**Mytilus galloprovincialis MGAL_10B041348, Large subunit ribosomal protein L11e**

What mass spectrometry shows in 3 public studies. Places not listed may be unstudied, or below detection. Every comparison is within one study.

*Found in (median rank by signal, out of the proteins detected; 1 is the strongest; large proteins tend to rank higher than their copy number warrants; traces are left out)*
• oocytes  #400 of 2700 (1 study)
• gill  #560 of 3600 (1 study)
• hemocytes  #610 of 1100 (1 study)